# Salt stress (150 mM NaCl, 12 h) versus control in Arabidopsis thaliana Col-0 seedling roots

Col-0 seedlings were grown vertically on half-strength MS agar. In the morning they were moved either to plates containing 150 mM NaCl or to fresh control plates, and roots were harvested 12 hours later. Sodium chloride imposes both an osmotic stress and an ionic (sodium) stress on the root.

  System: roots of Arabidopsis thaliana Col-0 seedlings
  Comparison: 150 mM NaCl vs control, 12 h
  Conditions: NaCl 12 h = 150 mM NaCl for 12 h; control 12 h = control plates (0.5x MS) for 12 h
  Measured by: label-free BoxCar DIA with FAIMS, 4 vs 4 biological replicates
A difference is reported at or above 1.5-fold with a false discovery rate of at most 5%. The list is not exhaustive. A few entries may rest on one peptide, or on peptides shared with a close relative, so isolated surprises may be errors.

Of 7687 proteins tested, 2 were higher and none lower in “NaCl 12 h” than in “control 12 h”.

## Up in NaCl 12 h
symbol	protein name	fold change	consistent replicates
ADH1	Alcohol dehydrogenase class-P	2.7x	4/4
CEN	Protein CENTRORADIALIS-like	2.4x	4/4

Few proteins pass the significance threshold at this time point. Alcohol dehydrogenase (ADH1) rises; it is a classic marker induced by ABA, dehydration, cold and low oxygen.